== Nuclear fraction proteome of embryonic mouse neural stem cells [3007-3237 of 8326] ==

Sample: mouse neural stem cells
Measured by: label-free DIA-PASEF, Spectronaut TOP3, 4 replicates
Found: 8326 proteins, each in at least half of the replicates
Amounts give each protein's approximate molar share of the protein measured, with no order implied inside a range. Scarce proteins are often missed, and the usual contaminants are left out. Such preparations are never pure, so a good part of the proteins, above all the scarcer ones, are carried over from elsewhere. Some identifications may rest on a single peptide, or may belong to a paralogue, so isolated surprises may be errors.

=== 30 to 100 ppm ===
Monoacylglycerol lipase ABHD6 (Abhd6); Tyrosine-protein kinase ABL1 (Abl1); BRCA1-A complex subunit Abraxas 1 (Abraxas1); Acyl-coenzyme A thioesterase 13 (Acot13); Long-chain-fatty-acid--CoA ligase 4 (Acsl4); Double-stranded RNA-specific editase 1 (Adarb1); Arf-GAP with GTPase, ANK repeat and PH domain-containing protein 1 (Agap1); 1-acyl-sn-glycerol-3-phosphate acyltransferase alpha (Agpat1); Putative adenosylhomocysteinase 3 (Ahcyl2); AH receptor-interacting protein (Aip); LIM domain-containing protein ajuba (Ajuba); Fructose-bisphosphate aldolase C (Aldoc); Dol-P-Glc:Glc(2)Man(9)GlcNAc(2)-PP-Dol alpha-1,2-glucosyltransferase (Alg10b); AMMECR1-like protein (Ammecr1l); Ankyrin-1 (Ank1); Ankyrin-2 (Ank2); Rho GTPase-activating protein 5 (Arhgap5); ADP-ribosylation factor-like protein 1 (Arl1); ARL14 effector protein (Arl14ep); Phospholipid-transporting ATPase 11C (Atp11c); Beta-1,4-galactosyltransferase 7 (B4galt7); 2-oxoisovalerate dehydrogenase subunit beta, mitochondrial (Bckdhb); Branched-chain alpha-ketoacid dehydrogenase kinase (Bckdk); B-cell CLL/lymphoma 7 protein family member B (Bcl7b); Bromodomain-containing protein 9 (Brd9); Protein bassoon (Bsn); Caspase-3 (Casp3); Coiled-coil domain-containing protein 85C (Ccdc85c); Girdin (Ccdc88a); Cyclin-C (Ccnc).
Chromodomain Y-like protein 2 (Cdyl2); Centrosomal protein of 85 kDa (Cep85); Charged multivesicular body protein 2a (Chmp2a); Calponin-2 (Cnn2); Protein canopy homolog 3 (Cnpy3); Collagen alpha-1(XII) chain (Col12a1); Cytochrome c oxidase assembly protein COX20, mitochondrial (Cox20); CST complex subunit CTC1 (Ctc1); Cytochrome P450 20A1 (Cyp20a1); Protocadherin-16 (Dchs1); Dynactin subunit 5 (Dctn5); Dynein light chain Tctex-type protein 2B (Dynlt2b); Transcription factor COE2 (Ebf2); EP300-interacting inhibitor of differentiation 3 (Eid3); Eukaryotic translation initiation factor 4 gamma 3 (Eif4g3); Cytosolic endo-beta-N-acetylglucosaminidase (Engase); Enhancer of polycomb homolog 2 (Epc2); EPM2A-interacting protein 1 (Epm2aip1); Epidermal growth factor receptor substrate 15 (Eps15); ERO1-like protein alpha (Ero1a); S-formylglutathione hydrolase (Esd); Exocyst complex component 1 (Exoc1); Exocyst complex component 2 (Exoc2); FAS-associated factor 1 (Faf1); Constitutive coactivator of peroxisome proliferator-activated receptor gamma (Fam120b); F-box only protein 28 (Fbxo28); Ferrochelatase, mitochondrial (Fech); Fermitin family homolog 2 (Fermt2); Four and a half LIM domains protein 1 (Fhl1); Flotillin-1 (Flot1).
Secreted frizzled-related protein 3 (Frzb); Ferritin light chain 1 (Ftl1); Galactokinase (Galk1); GATA zinc finger domain-containing protein 1 (Gatad1); Glutaryl-CoA dehydrogenase, mitochondrial (Gcdh); DNA replication complex GINS protein SLD5 (Gins4); Lactoylglutathione lyase (Glo1); Glyoxalase domain-containing protein 4 (Glod4); Guanine nucleotide-binding protein G(I)/G(S)/G(O) subunit gamma-3 (Gng3); Golgi membrane protein 1 (Golm1); Golgi phosphoprotein 3 (Golph3); G patch domain-containing protein 1 (Gpatch1); Glutathione peroxidase 1 (Gpx1); GRAM domain-containing protein 4 (Gramd4); Histone H3.2 (H3c2); HAUS augmin-like complex subunit 4 (Haus4); Hydroxymethylglutaryl-CoA lyase, mitochondrial (Hmgcl); Hydroxymethylglutaryl-CoA synthase, cytoplasmic (Hmgcs1); Basement membrane-specific heparan sulfate proteoglycan core protein (Hspg2); Hormonally up-regulated neu tumor-associated kinase (Hunk); Hyaluronidase-2 (Hyal2); DNA-binding protein inhibitor ID-4 (Id4); Isopentenyl-diphosphate Delta-isomerase 1 (Idi1); Intraflagellar transport protein 122 homolog (Ift122); Intraflagellar transport protein 172 homolog (Ift172); Insulin-like growth factor-binding protein-like 1 (Igfbpl1); Chromatin-remodeling ATPase INO80 (Ino80); Integral membrane protein 2B (Itm2b); Transcription factor Jun (Jun); Kelch-like protein 7 (Klhl7).
Histone-lysine N-methyltransferase 2D (Kmt2d); Laminin subunit beta-2 (Lamb2); Ragulator complex protein LAMTOR3 (Lamtor3); Lipoyl synthase, mitochondrial (Lias); Prelamin-A/C (Lmna); U6 snRNA-associated Sm-like protein LSm7 (Lsm7); Lipolysis-stimulated lipoprotein receptor (Lsr); LYR motif-containing protein 4 (Lyrm4); Dual specificity mitogen-activated protein kinase kinase 6 (Map2k6); Microtubule-associated protein 6 (Map6); Serine/threonine-protein kinase MARK2 (Mark2); Methylcrotonoyl-CoA carboxylase beta chain, mitochondrial (Mccc2); Calcium uniporter protein, mitochondrial (Mcu); Mediator of RNA polymerase II transcription subunit 25 (Med25); Melanoma inhibitory activity protein 2 (Mia2); E3 ubiquitin-protein ligase MIB1 (Mib1); Protein AF-9 (Mllt3); Motile sperm domain-containing protein 1 (Mospd1); Myelin protein zero-like protein 1 (Mpzl1); Large ribosomal subunit protein uL15m (Mrpl15); Large ribosomal subunit protein bL34m (Mrpl34); Small ribosomal subunit protein uS15m (Mrps15); Small ribosomal subunit protein bS18m (Mrps18c); Small ribosomal subunit protein mS31 (Mrps31); Small ribosomal subunit protein mS33 (Mrps33); Myb/SANT-like DNA-binding domain-containing protein 3 (Msantd3); Cytochrome b (Mt-Cyb); Mitochondrial ribosome-associated GTPase 1 (Mtg1); NADH-ubiquinone oxidoreductase chain 4 (Mtnd4); Mitochondrial transcription rescue factor 1 (Mtres1).
Multivesicular body subunit 12A (Mvb12a); MYG1 exonuclease (Myg1); Unconventional myosin-Ic (Myo1c); Unconventional myosin-Vb (Myo5b); Alpha-N-acetylgalactosaminidase (Naga); Neogenin (Neo1); Nidogen-2 (Nid2); Nischarin (Nisch); Neuroligin-3 (Nlgn3); Puromycin-sensitive aminopeptidase (Npepps); Death domain-containing membrane protein NRADD (Nradd); OTU domain-containing protein 4 (Otud4); Protein kinase C and casein kinase II substrate protein 3 (Pacsin3); Protein PBDC1 (Pbdc1); Polycomb group RING finger protein 6 (Pcgf6); Protein-L-isoaspartate(D-aspartate) O-methyltransferase (Pcmt1); Programmed cell death 6-interacting protein (Pdcd6ip); Pyruvate dehydrogenase protein X component, mitochondrial (Pdhx); PDZ and LIM domain protein 7 (Pdlim7); ATP-dependent 6-phosphofructokinase, liver type (Pfkl); PHD finger protein 12 (Phf12); Pleckstrin homology-like domain family B member 1 (Phldb1); PIH1 domain-containing protein 1 (Pih1d1); Serine/threonine-protein kinase N1 (Pkn1); Phospholipase A-2-activating protein (Plaa); DNA-directed RNA polymerase III subunit RPC6 (Polr3f); POU domain, class 3, transcription factor 4 (Pou3f4); Inorganic pyrophosphatase (Ppa1); Protein phosphatase 1 regulatory subunit 14A (Ppp1r14a); Protein phosphatase 3 catalytic subunit alpha (Ppp3ca).
Palmitoyl-protein thioesterase 1 (Ppt1); PR domain zinc finger protein 10 (Prdm10); cAMP-dependent protein kinase type I-alpha regulatory subunit (Prkar1a); Proteasome subunit beta type-3 (Psmb3); Receptor-type tyrosine-protein phosphatase U (Ptpru); Pyrroline-5-carboxylate reductase 1, mitochondrial (Pycr1); Partner of Y14 and mago (Pym1); Ras-related protein Rab-1B (Rab1b); Ras-related protein Rab-5B (Rab5b); Ras-related protein Rap-2c (Rap2c); Receptor expression-enhancing protein 6 (Reep6); Mitochondrial Rho GTPase 2 (Rhot2); E3 ubiquitin-protein ligase RLIM (Rlim); RecQ-mediated genome instability protein 2 (Rmi2); RING finger protein 214 (Rnf214); Large ribosomal subunit protein eL37 (Rpl37); Ribonuclease P protein subunit p25-like protein (Rpp25l); Ribosomal protein S6 kinase beta-1 (Rps6kb1); RNA 3'-terminal phosphate cyclase (RtcA); Retinoic acid receptor RXR-beta (Rxrb); SCY1-like protein 2 (Scyl2); Protein transport protein Sec31A (Sec31a); Actin-histidine N-methyltransferase (Setd3); Neutral amino acid transporter A (Slc1a4); Adenosine 3'-phospho 5'-phosphosulfate transporter 1 (Slc35b2); Mothers against decapentaplegic homolog 1 (Smad1); Stromal membrane-associated protein 1 (Smap1); U4/U6.U5 small nuclear ribonucleoprotein 27 kDa protein (Snrnp27); Small nuclear ribonucleoprotein-associated protein B (Snrpb); Sorting nexin-1 (Snx1).
Sorting nexin-2 (Snx2); Sorting nexin-5 (Snx5); Transcription factor SOX-21 (Sox21); Spermatogenesis-associated serine-rich protein 2 (Spats2); Spectrin alpha chain, erythrocytic 1 (Spta1); Spectrin beta chain, erythrocytic (Sptb); Sequestosome-1 (Sqstm1); Signal recognition particle 19 kDa protein (Srp19); Signal recognition particle 9 kDa protein (Srp9); SRSF protein kinase 1 (Srpk1); STE20/SPS1-related proline-alanine-rich protein kinase (Stk39); Stathmin-3 (Stmn3); CST complex subunit STN1 (Stn1); Striatin-interacting protein 1 (Strip1); Syntaxin-binding protein 3 (Stxbp3); Synaptogyrin-3 (Syngr3); Synaptophysin (Syp); Transforming acidic coiled-coil-containing protein 1 (Tacc1); Transforming acidic coiled-coil-containing protein 2 (Tacc2); Tudor and KH domain-containing protein (Tdrkh); Transcriptional enhancer factor TEF-4 (Tead2); Testis-expressed protein 30 (Tex30); Homeobox protein TGIF2 (Tgif2); THAP domain-containing protein 11 (Thap11); Thrombospondin-1 (Thbs1); Transmembrane protein 230 (Tmem230); Transportin-3 (Tnpo3); Mitochondrial import receptor subunit TOM5 homolog (Tomm5); E3 ubiquitin-protein ligase TRIM41 (Trim41); Pachytene checkpoint protein 2 homolog (Trip13).
Zinc finger transcription factor Trps1 (Trps1); Elongation factor Ts, mitochondrial (Tsfm); Tetraspanin-14 (Tspan14); Tetraspanin-3 (Tspan3); Tau-tubulin kinase 2 (Ttbk2); Thioredoxin-interacting protein (Txnip); Ubinuclein-2 (Ubn2); Ubiquitin-fold modifier-conjugating enzyme 1 (Ufc1); Vacuole membrane protein 1 (Vmp1); Actin nucleation-promoting factor WASL (Wasl); WD repeat-containing protein 74 (Wdr74); WD repeat domain-containing protein 83 (Wdr83); Protein Wnt-8b (Wnt8b); Telomerase Cajal body protein 1 (Wrap53); Tyrosine-protein kinase Yes (Yes1); Protein YIF1B (Yif1b); Zinc finger BED domain-containing protein 4 (Zbed4); Zinc finger protein 250 (Znf250); Zinc finger protein 346 (Znf346); Zinc finger protein 536 (Znf536); Zinc finger protein 830 (Znf830).